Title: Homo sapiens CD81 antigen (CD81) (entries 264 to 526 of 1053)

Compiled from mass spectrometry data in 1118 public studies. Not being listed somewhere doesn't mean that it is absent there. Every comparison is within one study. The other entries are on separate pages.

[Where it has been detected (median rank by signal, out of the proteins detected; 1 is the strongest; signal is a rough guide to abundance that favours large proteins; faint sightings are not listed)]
articular chondrocytes — #1400 of 4000 (2 studies, 390 to 2300)
cardiac fibroblasts — #1100 of 2400 (1 study)
A549-ACE2 cells — #1600 of 5400 (2 studies, 1100 to 2100)
Panc-1 cells — #1700 of 5900 (7 studies, 1200 to 3700)
iPSC-derived dopaminergic neurons — #2100 of 8800 (1 study)
BJ-5ta cells — #1800 of 6400 (1 study)
DLD-1 cells — #1400 of 4200 (8 studies, middle half 1100 to 2100)
muscle-tendon tissue — #1200 of 3000 (1 study)
pericytes (Homo sapiens with Severe acute respiratory syndrome coronavirus 2) — #1800 of 6500 (1 study)
temporal artery — #1400 of 4200 (1 study)
iPSC-derived cardioids — #1500 of 4600 (1 study)
MCF10A cells — #1800 of 6300 (5 studies, 1000 to 3300)
Merkel cell carcinoma xenograft tumor (Homo sapiens with Mus musculus) — #2300 of 11000 (1 study)
IMR-90 cells — #1900 of 7500 (1 study)
neuroepithelial stem cells — #1300 of 3200 (1 study)
liver spheroids — #1400 of 3700 (2 studies, 1000 to 1700)
P12-ICHIKAWA cells — #1300 of 3300 (1 study)
CCRF-CEM cells — #1300 of 3600 (1 study)
UPMM3 cells — #1300 of 3200 (1 study)
2102Ep cells — #1300 of 3200 (1 study)
cardiac organoids — #1600 of 5200 (2 studies, 1100 to 2100)
thyroid gland — #1400 of 4000 (1 study)
glomerulus — #960 of 1800 (3 studies, 650 to 1100)
DKFZ-BT66 cells — #1700 of 5700 (1 study)
iPSC-derived microglia — #1600 of 4800 (4 studies, 460 to 1900)
786-O cells — #990 of 1900 (2 studies, 940 to 1000)
22Rv1 cells — #1900 of 6700 (3 studies, 1500 to 3000)
WPMY-1 cells — #1300 of 3100 (1 study)
coronary artery endothelial cells — #1300 of 3100 (3 studies, 400 to 1700)
induced neurons — #1800 of 6100 (5 studies, 690 to 4700)
decidua — #1000 of 1900 (1 study)
KARPAS-45 cells — #1300 of 3400 (1 study)
colon mucosa — #1400 of 3700 (4 studies, 650 to 2100)
HPB-ALL cells — #1300 of 3200 (1 study)
NCI-H1975 cells — #2100 of 7900 (1 study)
293T cells — #1700 of 5400 (2 studies, 820 to 2600)
RPTEC/TERT1 cells — #1400 of 3300 (2 studies, 1000 to 1700)
cerebral organoids — #1700 of 5400 (7 studies, 920 to 4300)
sonicate fluid — #1200 of 2700 (1 study)
right ventricle myocardium — #1200 of 2600 (1 study)
CD4+ T cells — #2100 of 7700 (2 studies, 1500 to 2600)
N/TERT-1 keratinocytes — #2000 of 6900 (1 study)
jejunal enteroids — #2000 of 6700 (1 study)
infrarenal aorta — #1200 of 2300 (1 study)
Caco-2 cells — #1600 of 4400 (4 studies, 940 to 2500)
lung tumor — #1800 of 5700 (4 studies, 640 to 3500)
OCI-AML5 cells — #1900 of 5900 (1 study)
pericytes (Homo sapiens with Human immunodeficiency virus 1 with Severe acute respiratory syndrome coronavirus 2) — #1900 of 6500 (1 study)
LM3 cells — #1800 of 5300 (1 study)
myocardium — #1900 of 6000 (1 study)
ML-2 cells — #1800 of 5800 (1 study)
left atrium — #1800 of 5300 (1 study)
prostate cancer organoids — #2000 of 7100 (1 study)
glomeruli — #1500 of 3800 (2 studies, 1100 to 1900)
A549-ACE2 cells (Homo sapiens with Severe acute respiratory syndrome coronavirus 2) — #1800 of 5400 (2 studies, 1400 to 2200)
RS4;11 cells — #1900 of 5800 (1 study)
iPSC-derived midbrain progenitor cells — #2000 of 6700 (1 study)
naive pluripotent stem cells — #1600 of 4300 (1 study)
cholangiocytes — #2200 of 7500 (1 study)
OECM-1 cells — #2000 of 6700 (1 study)
differentiated neural progenitor cells — #1900 of 5900 (1 study)
A431/CCKBR cells — #1500 of 3500 (1 study)
trophectoderm stem cells — #1400 of 3000 (1 study)
monocytes — #1400 of 3000 (1 study)
KGN cells — #1600 of 4100 (3 studies, 1200 to 1900)
OCI-Ly1 cells — #2300 of 7900 (1 study)
cancer-associated fibroblasts — #2100 of 6700 (2 studies, 980 to 3200)
differentiated neurons — #1400 of 3200 (1 study)
BT12 cells — #1200 of 2400 (1 study)
liver metastasis — #2100 of 7000 (1 study)
pericytes — #2100 of 6500 (1 study)
SW620 cells — #1500 of 3500 (5 studies, 740 to 4200)
metastatic pancreatic ductal adenocarcinoma tumor — #2200 of 7000 (1 study)
ECRF24 cells — #1500 of 3300 (1 study)
NCI-H929 cells — #2400 of 8500 (1 study)
SK-N-SH cells (Homo sapiens with West Nile virus) — #1500 of 3200 (1 study)
SCC-25 cells — #1500 of 3300 (1 study)
uterine fluid — #1300 of 2400 (1 study)
LN-229 cells — #1400 of 2900 (1 study)
T-REx-293 cells — #2200 of 7100 (2 studies, 1800 to 2600)
HFFF-TERT fibroblasts — #2200 of 6900 (2 studies, 1800 to 2500)
patient-derived glioblastoma cells — #1700 of 4100 (1 study)
granulosa cells — #1700 of 4000 (4 studies, 1100 to 2000)
HFFF2 cells — #2200 of 6700 (1 study)
hepatocytes — #1600 of 3500 (7 studies, 960 to 2600)
Caki-2 cells — #1500 of 3300 (1 study)
THP-1 macrophages — #1500 of 3200 (9 studies, middle half 1100 to 1700)
ALL-SIL cells — #1500 of 3300 (1 study)
cultured adipocytes — #2100 of 6000 (1 study)
A1847 cells — #1800 of 4400 (1 study)
induced pluripotent stem cells — #2400 of 7800 (12 studies, middle half 1800 to 3300)
SF188 cells — #1400 of 2800 (1 study)
LUHMES cells — #1800 of 4700 (2 studies, 1200 to 2500)
RCC4 cells — #2100 of 6300 (1 study)
HFFF-TERT fibroblasts (Homo sapiens with Vaccinia virus) — #2200 of 6900 (2 studies, 1700 to 2800)
primary hepatocytes — #1900 of 4900 (3 studies, 650 to 2100)
SK-N-SH cells (Homo sapiens with Japanese encephalitis virus) — #1500 of 3200 (1 study)
podocytes — #1500 of 2900 (1 study)
SK-BR-3 cells — #1800 of 4500 (2 studies, 710 to 2900)
UPMM2 cells — #1500 of 3000 (1 study)
teratoma — #1600 of 3400 (1 study)
A431 cells — #2400 of 7900 (3 studies, 1800 to 2600)
JeKo-1 cells — #2000 of 5500 (1 study)
CD8+ T cells — #1500 of 2900 (1 study)
U2OS cells — #1900 of 4700 (15 studies, middle half 1300 to 2600)
mammary xenograft tumor (Homo sapiens with Mus musculus) — #2500 of 8100 (1 study)
T-47D cells — #1600 of 3300 (2 studies, 1100 to 2100)
T cells — #1700 of 3900 (6 studies, 1200 to 2200)
SK-N-BE(2) cells — #2200 of 6600 (2 studies, 1400 to 3000)
Burkitt lymphoma tumor — #1900 of 4900 (1 study)
germinal vesicle oocytes — #2200 of 6000 (1 study)
epidermis — #1200 of 1900 (1 study)
MDA-MB-231 cells — #1900 of 4900 (19 studies, middle half 1100 to 2700)
A673 cells — #2200 of 5900 (2 studies, 1400 to 2900)
colon organoids — #1300 of 2200 (1 study)
MOLT-16 cells — #1600 of 3400 (1 study)
DAOY cells — #2200 of 5900 (2 studies, 1300 to 3000)
MKN45 cells — #1400 of 2400 (1 study)
A-498 cells — #2100 of 5300 (2 studies, 1200 to 2900)
mesenchymal stem cells — #1900 of 4800 (4 studies, 490 to 3000)
pancreatic stroma — #2100 of 5300 (1 study)
triple-negative breast cancer cells — #1300 of 2300 (1 study)
2-cell embryo — #2200 of 6100 (1 study)
RD cells — #2500 of 7700 (2 studies, 2200 to 2800)
occipital artery — #1800 of 4200 (1 study)
ReN-derived astrocytes — #1400 of 2300 (1 study)
K029A cells — #2300 of 6300 (1 study)
PEER cells — #1700 of 3400 (1 study)
RH36 cells — #1900 of 4300 (1 study)
keratinocytes — #1800 of 3800 (2 studies, 1500 to 2000)
pluripotent stem cells — #2100 of 5600 (1 study)
intracellular in epithelial cells (Pseudomonas aeruginosa with Homo sapiens) — #1900 of 4200 (1 study)
cortical neurons — #1300 of 2200 (1 study)
valve interstitial cells — #2500 of 7600 (1 study)
lymphoma cell lines — #2800 of 9100 (1 study)
A549 cells (Homo sapiens with Severe acute respiratory syndrome coronavirus 2) — #1700 of 3600 (3 studies, 1300 to 4300)
CuFi-5 cells — #1800 of 3700 (1 study)
prostate tumor orthograft (Homo sapiens with Mus musculus) — #1500 of 2700 (1 study)
macrophages — #1800 of 3600 (2 studies, 1200 to 2300)
THP-1 cells (Homo sapiens with Mycobacterium marinum) — #1600 of 3100 (1 study)
HEK293A cells — #1900 of 4400 (1 study)
HFF cells infected with parasites (Toxoplasma gondii with Homo sapiens) — #1800 of 4000 (1 study)
pancreatic duct-like organoids — #1900 of 4200 (1 study)
midbrain organoids — #2300 of 6300 (1 study)
SW1463 cells — #2700 of 8600 (1 study)
neural progenitor cells — #2400 of 6500 (4 studies, 290 to 3800)
anterior lens capsule — #2200 of 5500 (1 study)
prostate cancer cells — #2700 of 8400 (2 studies, 1600 to 3800)
Hs 766T cells — #1500 of 2700 (1 study)
heart left ventricle — #1600 of 3100 (5 studies, 1000 to 3200)
foreskin fibroblasts — #1600 of 3000 (3 studies, 300 to 1900)
testis — #1900 of 3900 (2 studies, 1200 to 2500)
LOUCY cells — #1800 of 3600 (1 study)
NT2 cells — #2400 of 6100 (2 studies, 1300 to 3400)
lymph node — #1400 of 2000 (1 study)
iPSC-derived myoblasts — #2300 of 5700 (1 study)
MRC-5 cells — #1800 of 3500 (3 studies, 270 to 2300)
pancreatic tumor epithelium — #1700 of 3200 (1 study)
trophectoderm-like cells — #2800 of 8600 (1 study)
memory T cells — #2300 of 5500 (1 study)
HCA2 fibroblasts — #1400 of 2000 (1 study)
GP2d cells — #2400 of 6200 (1 study)
trigeminal ganglion — #1500 of 2300 (1 study)
Caco-2 cells (Homo sapiens with Severe acute respiratory syndrome coronavirus 2) — #2400 of 5900 (2 studies, 2000 to 2700)
HCC1937 cells — #2000 of 4100 (1 study)
naive T cells — #2300 of 5400 (1 study)
Expi293F cells — #1800 of 3400 (1 study)
iPSC-derived retinal pigment epithelium — #2700 of 7600 (1 study)
iPSC-derived neuronal cells — #2700 of 7600 (1 study)
SK-OV-3 cells — #2200 of 4800 (3 studies, 1500 to 2300)
OMM2.3 cells — #1800 of 3300 (1 study)
astrocytes (Homo sapiens with Human immunodeficiency virus 1 with Severe acute respiratory syndrome coronavirus 2) — #2300 of 5600 (1 study)
blood platelets — #2000 of 4100 (1 study)
mesangial cells — #2600 of 6800 (1 study)
293T cells (Homo sapiens with Severe acute respiratory syndrome coronavirus 2) — #2700 of 7600 (1 study)
skeletal muscle — #2000 of 4000 (2 studies, 1600 to 2300)
H1944 cells — #1600 of 2700 (1 study)
exocrine pancreas — #2400 of 5800 (2 studies, 1400 to 3300)
kidney tubulointerstitium — #2600 of 6800 (1 study)
K562 cells — #2400 of 5900 (15 studies, middle half 2000 to 3300)
embryonic stem cells — #2700 of 7100 (4 studies, 1700 to 4100)
astrocytes (Homo sapiens with Severe acute respiratory syndrome coronavirus 2) — #2400 of 5600 (1 study)
HBEC3-KT cells — #2200 of 4600 (1 study)
peripheral blood mononuclear cells — #2500 of 6300 (2 studies, 2500 to 2600)
SK-MEL-147 cells — #2900 of 8000 (1 study)
HSB-2 cells — #1900 of 3300 (1 study)
gastric cancer cell lines — #2800 of 7500 (1 study)
endothelial cells — #2100 of 4300 (1 study)
SH-SY5Y cells — #2700 of 6800 (8 studies, middle half 1900 to 3300)
SNU-387 cells — #2600 of 6300 (2 studies, 2400 to 2700)
SUM159PT cells — #2400 of 5600 (4 studies, 1900 to 3400)
Hs 578T cells — #2500 of 5800 (1 study)
AGS cells — #2400 of 5300 (3 studies, 2100 to 2600)
GAMG cells — #2700 of 7000 (2 studies, 1100 to 4400)
MRC-5 cells (Homo sapiens with Simian adenovirus Y25 with Severe acute respiratory syndrome coronavirus 2) — #2500 of 5900 (1 study)
bronchial epithelial cells — #2400 of 5500 (1 study)
astrocytes — #2300 of 4800 (2 studies)
DKFZ-BT40 cells — #2500 of 5600 (1 study)
cultured cancer cells — #3000 of 8300 (1 study)
HCT116 cells — #2600 of 5900 (28 studies, middle half 1800 to 3600)
MCF-7 cells — #2400 of 5000 (19 studies, middle half 1400 to 2800)
neural stem cells — #3100 of 8400 (2 studies, 2200 to 3900)
A549 cells (Homo sapiens with Human adenovirus C serotype 5) — #2500 of 5600 (1 study)
EOL-1 cells — #2600 of 5900 (1 study)
RKO cells — #2500 of 5600 (6 studies, 220 to 4700)
OVCAR-3 cells — #3100 of 8700 (2 studies, 1400 to 4900)
H226 cells — #1900 of 3100 (1 study)
BT-549 cells — #2000 of 3400 (1 study)
proximal tubular epithelial cells — #2700 of 6400 (1 study)
SCC13 cells — #2200 of 4400 (1 study)
SW48 cells — #2000 of 3400 (1 study)
KG-1 cells — #2700 of 6000 (1 study)
A2780 cells — #3000 of 7600 (2 studies, 2200 to 3700)
activated CD4+ T cells — #2000 of 3400 (1 study)
RC-K8 cells — #3000 of 7800 (1 study)
BE(2)-C cells — #2500 of 5400 (2 studies, 1900 to 3200)
right atrium — #2500 of 5200 (2 studies, 1600 to 3400)
Huh7 cells — #3100 of 7900 (6 studies, 1600 to 5600)
NALM-6 cells — #3100 of 8100 (1 study)
brain microvascular endothelial cells — #2500 of 5300 (3 studies, 1500 to 3300)
ME-1 cells — #2600 of 5800 (1 study)
A375 cells — #2700 of 6100 (11 studies, middle half 2200 to 4000)
iPSC-derived neural cells — #3200 of 8300 (1 study)
HUVEC-CS cells — #2700 of 5900 (1 study)
Calu-3 cells — #3000 of 7400 (2 studies, 2600 to 3500)
PC-3 cells — #3000 of 7200 (6 studies, 1900 to 5300)
A375R cells — #2700 of 5600 (1 study)
SK-HEP-1 cells — #2200 of 3600 (1 study)
Calu-3 cells (Homo sapiens with Severe acute respiratory syndrome coronavirus 2) — #3100 of 7400 (3 studies, 1100 to 3700)
melanoma — #2800 of 6100 (2 studies, 2500 to 3200)
MO3.13 cells — #2000 of 3100 (1 study)
PL-21 cells — #2700 of 5700 (1 study)
PLB-985 cells — #2800 of 5900 (1 study)
OE33 cells — #2700 of 5500 (1 study)
OVSAHO cells — #2600 of 5000 (1 study)
SW480 and SW620 cells — #2200 of 3700 (1 study)
pancreatic cancer cell lines — #2200 of 3500 (1 study)
A549-hACE2 cells (Homo sapiens with Severe acute respiratory syndrome coronavirus 2) — #3000 of 6700 (1 study)
exocrine pancreas parenchyma — #2800 of 5900 (1 study)
THP-1 cells — #2800 of 5900 (11 studies, middle half 2000 to 3400)
adipose tissue mast cells — #2000 of 3000 (1 study)
Ishikawa cells — #2300 of 3900 (1 study)
SUP-T1 cells — #2100 of 3100 (1 study)
CD8+ CAR-T cells — #3000 of 6400 (1 study)
pluripotent stem cell-derived neurons — #2400 of 4100 (1 study)
HSC-6 cells — #2100 of 3200 (1 study)
NCI-H1650 cells — #2200 of 3300 (1 study)
KG-1a cells — #2900 of 6000 (1 study)
A549-hACE2 cells — #3100 of 6700 (1 study)
MKL-1 cells (Homo sapiens with Merkel cell polyomavirus) — #2400 of 3900 (1 study)
OCI-AML2 cells — #2700 of 5200 (2 studies, 2300 to 3200)
Caki-1 cells — #2200 of 3400 (1 study)
MOLM-13 cells — #3300 of 7600 (2 studies, 2700 to 3900)
pancreas — #3000 of 6400 (2 studies, 2400 to 3600)
iPS cells — #2500 of 4300 (3 studies, 2000 to 4600)
MIA PaCa-2 cells — #3000 of 6100 (7 studies, 2100 to 4800)
trophoblast stem cells — #2800 of 5200 (2 studies, 2000 to 3500)
skull — #2800 of 5100 (1 study)
iPSC-derived cardiac cells — #3200 of 6800 (1 study)
iPSC-derived cardiomyocyte differentiation culture — #2600 of 4400 (1 study)
LS180 cells — #4100 of 11000 (1 study)
honeycomb cyst airway — #2300 of 3500 (1 study)
HEK293T cells (Homo sapiens with Severe acute respiratory syndrome coronavirus 2) — #2800 of 5200 (1 study)